## Protein composition of decellularized pig small intestine matrix hydrogels across donors and tissue sites (rows 1–183 of 734)

Matrix hydrogels were prepared from decellularized pig small intestine taken from several locations of one animal and from additional donor pigs, to test how consistent such preparations are compared with Matrigel. These hydrogels are intended as tissue-matched scaffolds for intestinal organoids. Protein content was measured by label-free mass spectrometry.

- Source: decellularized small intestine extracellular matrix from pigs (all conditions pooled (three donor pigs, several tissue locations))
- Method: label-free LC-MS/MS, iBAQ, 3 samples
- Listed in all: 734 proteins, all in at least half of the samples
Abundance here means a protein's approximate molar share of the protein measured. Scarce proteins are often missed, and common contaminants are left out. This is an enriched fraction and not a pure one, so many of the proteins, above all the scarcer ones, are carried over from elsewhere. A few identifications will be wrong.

Uncharacterized protein (COL6A1) [A0A5G2Q7R0]: 10%; Collagen type VI alpha 2 chain (COL6A2) [I3LQ84]: 10%; Uncharacterized protein (COL6A3) [A0A286ZVG7]: 7.5%; Decorin (DCN) [Q9XSD9]: 6.9%; Histone H2A (LOC100157763) [A0A287B0L6]: 3.6%; Lumican (LUM) [F1SQ09]: 3.2%; Desmin (DES) [P02540]: 2.8%; Uncharacterized protein (COL6A5) [A0A287BK35]: 2.7%; Asporin (ASPN) [F1SUE4]: 2.2%; Prolargin (PRELP) [F1S6B4]: 1.9%; Fibrinogen C-terminal domain-containing protein (FGG) [A0A5G2QUU1]: 1.6%.
Elongation factor 1-alpha (EEF1A1) [A0A287A391]: 1.5%; Myosin-11 (MYH11) [A0A287BB68]: 1.4%; Uncharacterized protein (POSTN) [A0A286ZN21]: 1.3%; Tubulin alpha chain (LOC100158003) [F1SR80]: 1.3%; Fibrinogen beta chain (FGB) [F1RX37]: 1.2%; Transforming growth factor-beta-induced protein ig-h3 (TGFBI) [A0A5G2QXN3]: 1.1%; Biglycan (BGN) [A0A5K1UKC5]: 1%; Heat shock protein beta-1 (HSPB1) [Q5S1U1]: 0.94%; Tropomyosin alpha-3 chain (TPM3) [A1XQV4]: 0.93%; Tubulin beta chain (TUBB) [Q767L7]: 0.9%; Fibrinogen alpha chain (FGA) [F1RX36]: 0.82%.
Myosin regulatory light polypeptide 9 (MYL9) [P29269]: 0.77%; TGc domain-containing protein (TGM2) [A0A5G2R416]: 0.74%; Actin, cytoplasmic 1 (ACTB) [Q6QAQ1]: 0.73%; C-type lectin domain-containing protein (LOC100625180) [I3LEF9]: 0.71%; Myosin light polypeptide 6 (MYL6) [P60662]: 0.68%; Eosinophil peroxidase (EPX) [F1RSB4]: 0.62%; Uncharacterized protein (LOC100517188) [A0A287BDY0]: 0.6%; Vimentin (VIM) [P02543]: 0.58%; Calponin-1 (CNN1) [Q08092]: 0.57%; Transgelin (TAGLN) [A0A286ZT82]: 0.55%; Histone H2B (H1-3) [A0A5G2QML3]: 0.51%.
Uncharacterized protein (FLNA) [A0A286ZXU2]: 0.43%; Collagen-binding protein (SERPINH1) [A0A286ZRU9]: 0.4%; Histone H4 (P62802): 0.4%; Fibrillin-1 (FBN1) [Q9TV36]: 0.38%; Uncharacterized protein (COL14A1) [F1S285]: 0.37%; Apoptosis-associated speck-like protein containing a CARD (ASC) [K7GQI7]: 0.33%; Fibronectin (FN1) [A0A286ZY95]: 0.32%; Uncharacterized protein (CSRP1) [A0A5G2QQY5]: 0.31%; Glyceraldehyde-3-phosphate dehydrogenase (GAPDH) [P00355]: 0.3%; Uncharacterized protein (HSPG2) [F1SU03]: 0.29%; Tropomyosin alpha-4 chain (TPM4) [P67937]: 0.29%.
Tubulin alpha-1B chain (TUBA1B) [Q2XVP4]: 0.29%; Uncharacterized protein (EMILIN1) [F1SDQ5]: 0.27%; Apolipoprotein A-I (APOA1) [P18648]: 0.26%; Protein S100-A11 (S100A11) [P31950]: 0.26%; Tropomyosin alpha-1 chain (TPM1) [P42639]: 0.25%; SMB domain-containing protein (TINAGL1) [A0A287ANT6]: 0.24%; Peroxiredoxin-1 (PRDX1) [A0A286ZND5]: 0.23%; Dihydropyrimidinase-related protein 2 (DPYSL2) [F1RJT3]: 0.23%; Heterogeneous nuclear ribonucleoprotein K (HNRNPK) [A0A287B646]: 0.23%; Mimecan (OGN) [A0A0H5ANC0]: 0.22%; Galectin (LGALS3) [A0A5G2R7M4]: 0.2%.
Olfactomedin-like domain-containing protein (OLFML1) [A0A286ZY90]: 0.2%; Uncharacterized protein (TLN1) [A0A287AC34]: 0.19%; Polyadenylate-binding protein (PABPC1) [A0A286ZZL8]: 0.19%; Uncharacterized protein (PCBP1) [I3LEC2]: 0.17%; Fibrinogen C-terminal domain-containing protein (MFAP4) [A0A287AB52]: 0.17%; Histone H3.3 (H3-3A) [Q71LE2]: 0.17%; Lamin isoform A (LMNA) [A0A287AE06]: 0.17%; Uncharacterized protein (MYH9) [A0A5G2R8R0]: 0.16%; Peptidyl-prolyl cis-trans isomerase (PPIB) [A0A286ZKG9]: 0.16%; Elastin (ELN) [A0A5G2R699]: 0.16%; Dermatopontin (DPT) [P45846]: 0.16%.
Uncharacterized protein (COL1A1) [A0A287BLD2]: 0.16%; Septin-7 (SEPTIN7) [A0A5G2Q8A9]: 0.16%; Ig-like domain-containing protein (A0A286ZSX6): 0.15%; Actin, gamma-enteric smooth muscle (ACTG2) [A0A287AVS8]: 0.15%; 14_3_3 domain-containing protein (YWHAZ) [A0A480PLY3]: 0.14%; Large ribosomal subunit protein eL8 (RPL7A) [Q29375]: 0.14%; Calponin-2 (CNN2) [Q08094]: 0.13%; Uncharacterized protein (LPP) [I3LUY1]: 0.13%; Large ribosomal subunit protein eL27 (RPL27) [A1XQU5]: 0.13%; Septin-2 (SEPTIN2) [F1SIP0]: 0.13%; 60S ribosomal protein L4 (RPL4) [A0A5G2R2A7]: 0.12%.
Galectin-4 (LGALS4) [Q29058]: 0.12%; Uncharacterized protein (COL6A6) [A0A5G2R0Y2]: 0.12%; 14_3_3 domain-containing protein (CRK) [A0A287A2R9]: 0.12%; GTPase IMAP family member 4 (GIMAP4) [K9IVM5]: 0.12%; Uncharacterized protein (LAMC1) [F1S663]: 0.12%; 40S ribosomal protein S8 (RPS8) [F2Z5F5]: 0.12%; Uncharacterized protein (SET) [A0A5G2RF55]: 0.12%; Uncharacterized protein (PDLIM7) [A0A287BEH6]: 0.12%; C-type lectin domain-containing protein (LOC110259263) [A0A287AEW5]: 0.12%; SHSP domain-containing protein (HSPB6) [A0A287AQR8]: 0.11%; Heterogeneous nuclear ribonucleoproteins A2/B1 (HNRNPA2B1) [A0A287AEJ3]: 0.11%.
Large ribosomal subunit protein eL6 (RPL6) [Q2YGT9]: 0.11%; Uncharacterized protein (COL12A1) [A0A5G2QRX0]: 0.1%; Small ribosomal subunit protein uS4 (RPS9) [Q29197]: 0.1%; Heterogeneous nuclear ribonucleoprotein F (HNRNPF) [F1RG16]: 0.1%; Uncharacterized protein (FHL1) [K7GSI9]: 0.1%; Histone H2A (LOC100155734) [A0A480JJE7]: 0.098%; Myosin regulatory light chain 12B (MYL12A) [F1SM78]: 0.098%; 60S ribosomal protein L30 (RPL30) [F2Z554]: 0.096%; NAC-A/B domain-containing protein (NACA) [A0A5G2R5U8]: 0.096%; Large ribosomal subunit protein eL22 (RPL22) [P67985]: 0.095%; Olfactomedin-like domain-containing protein (OLFML3) [H6UWK6]: 0.091%.
IF rod domain-containing protein (SYNM) [A0A287B600]: 0.091%; Fructose-bisphosphate aldolase (ALDOA) [A0A287A1V5]: 0.09%; Plasminogen (PLG) [P06867]: 0.089%; Large ribosomal subunit protein eL18 (RPL18) [Q95342]: 0.089%; Transgelin (TAGLN2) [F1RJ93]: 0.088%; Heat shock 70 kDa protein 1B (HSPA1B/HSPA1A) [Q6S4N2]: 0.088%; Actin-related protein 2/3 complex subunit 4 (ARPC4) [B5APU9]: 0.087%; Vinculin (VCL) [P26234]: 0.086%; Tenascin (TNC) [I3LDR6]: 0.084%; Uncharacterized protein (NID2) [A0A287AKJ2]: 0.084%; Uncharacterized protein (RPL7) [A0A287A8T0]: 0.083%.
Uncharacterized protein (ACTN1) [A0A5G2R6T7]: 0.082%; Histone H2B (H2BC11) [A0A287BID4]: 0.081%; 60S ribosomal protein L27a (RPL27A) [F1RGC0]: 0.079%; Aspartate aminotransferase, mitochondrial (GOT2) [P00506]: 0.079%; Myosin motor domain-containing protein (MYH10) [F1SSA6]: 0.078%; Annexin A2 (ANXA2) [P19620]: 0.077%; Peroxiredoxin-2 (PRDX2) [P52552]: 0.077%; Small nuclear ribonucleoprotein Sm D1 (SNRPD1) [F2Z5G9]: 0.076%; Fibromodulin (FMOD) [Q9TTB4]: 0.075%; Uncharacterized protein (FUS) [K7GSY7]: 0.073%; Cofilin-1 (CFL1) [P10668]: 0.072%.
Uncharacterized protein (CAVIN1) [A0A287A2G4]: 0.071%; F-actin-capping protein subunit alpha (CAPZA1) [A0A5K1UD05]: 0.071%; Uncharacterized protein (NID1) [F1RGY5]: 0.07%; 40S ribosomal protein S15a (RPS15A) [A0A287A014]: 0.07%; ADP/ATP translocase 3 (SLC25A6) [Q6QRN9]: 0.07%; Amidohydro-rel domain-containing protein (DPYSL3) [F1RLZ7]: 0.069%; Uncharacterized protein (ECM1) [I3LC64]: 0.066%; Complement C3 (C3) [P01025]: 0.066%; Uncharacterized protein (HNRNPD) [A0A286ZIN0]: 0.065%; Tubulin polymerization-promoting protein family member 3 (TPPP3) [F1S2I8]: 0.064%; Transforming growth factor beta-1-induced transcript 1 protein (TGFB1I1) [A0A287A5A2]: 0.064%.
Albumin (ALB) [P08835]: 0.063%; Ras suppressor protein 1 isoform 1 (RSU1) [F1RW98]: 0.062%; Uncharacterized protein (ATP5MD) [F1RFD4]: 0.062%; APC-binding protein EB1 (MAPRE1) [A0A286ZPA2]: 0.06%; Uncharacterized protein (PCBP2) [A0A5G2QVL8]: 0.06%; Clusterin (CLU) [Q29549]: 0.06%; Uncharacterized protein (LCP1) [A0A287ANV7]: 0.059%; SERPIN domain-containing protein (SERPIND1) [F1RKY2]: 0.059%; Uncharacterized protein (LAMB2) [A0A287AMT2]: 0.059%; Septin-type G domain-containing protein (SEPTIN11) [F1RYS5]: 0.058%; Large ribosomal subunit protein eL14 (RPL14) [A1XQU3]: 0.057%.
RNA helicase (DDX17) [A0A286ZLI8]: 0.057%; Uncharacterized protein (ARHGDIA) [E7EI20]: 0.055%; Actin-related protein 2/3 complex subunit (ARPC1B) [B5APU6]: 0.054%; IF rod domain-containing protein (KRT8) [A0A287A8E9]: 0.053%; Uncharacterized protein (TPD52) [A0A286ZLX7]: 0.053%; Glutathione-disulfide reductase (GSR) [A0A5G2QCU6]: 0.051%; Tubulin beta chain (TUBB4B) [A0A5G2QGK1]: 0.051%; Acidic leucine-rich nuclear phosphoprotein 32 family member A (ANP32A) [F1SIV3]: 0.049%; RRM domain-containing protein (HNRNPC) [A0A287AJY0]: 0.049%; Cytochrome c oxidase subunit (COX6B) [F1RLH7]: 0.048%; Small nuclear ribonucleoprotein Sm D3 (SNRPD3) [A0A5G2QV25]: 0.047%.
10 kDa heat shock protein, mitochondrial (HSPE1) [F1SMZ6]: 0.047%; Inter-alpha-trypsin inhibitor heavy chain H4 (ITIH4) [P79263]: 0.046%; Heterogeneous nuclear ribonucleoprotein U (HNRNPU) [A0A286ZJR3]: 0.046%; RNA helicase (DDX53) [F1SQ03]: 0.046%; 60S ribosomal protein L12 (RPL12) [A0A287AJH8]: 0.046%; Small ribosomal subunit protein uS15 (RPS13) [P62279]: 0.046%; Ribosomal_S7 domain-containing protein (RPS5) [A0A5G2QBD4]: 0.046%; Uncharacterized protein (DAZAP1) [I3LB68]: 0.045%; Fibrinogen C-terminal domain-containing protein (ITLN2) [A0A287AW99]: 0.045%; Nucleolin (NCL) [A0A5G2QXD8]: 0.045%; Glutathione peroxidase 1 (GPX1) [Q8MJ14]: 0.045%.
Gelsolin (GSN) [P20305]: 0.043%; Small ribosomal subunit protein uS2 (RPSA) [Q4GWZ2]: 0.043%; Uncharacterized protein (CALD1) [I3L7S4]: 0.042%; Caspase-3 (CASP3) [Q95ND5]: 0.041%; Uncharacterized protein (TNXB) [K7GRK7]: 0.041%; Calcyclin-binding protein (CACYBP) [F1S710]: 0.041%; Spliceosome RNA helicase DDX39B (DDX39B) [Q29024]: 0.041%; Heterogeneous nuclear ribonucleoprotein A3 isoform a (HNRNPA3) [F2Z5B4]: 0.041%; Mitotic checkpoint protein BUB3 isoform X1 (BUB3) [A0A480MBC5]: 0.04%; Fibulin-5 (FBLN5) [A0A480ZQ94]: 0.04%; 40S ribosomal protein S3a (RPS3A) [A0A287B4K6]: 0.04%.
Large ribosomal subunit protein eL21 (RPL21) [P49666]: 0.04%; Splicing factor, proline-and glutamine-rich isoform X3 (SFPQ) [A0A287BRG3]: 0.04%; Uncharacterized protein (NAP1L1) [F1SGD7]: 0.039%; Polypyrimidine tract-binding protein 1 (PTBP1) [Q29099]: 0.039%; Cytochrome c oxidase subunit NDUFA4 (NDUFA4) [I3LJI1]: 0.039%; Small ribosomal subunit protein uS9 (RPS16) [Q29201]: 0.039%; SH3 domain-containing protein (CTTN) [A0A287B8E9]: 0.039%.

Collagen VI chains and decorin lead, followed by lumican, asporin and prolargin, small leucine-rich proteoglycans typical of gut connective tissue. Smooth-muscle proteins, fibrinogen chains and histones indicate residual muscle, blood and nuclear material. The skeletal-muscle actin assignment likely reflects peptides shared among actin isoforms rather than skeletal muscle.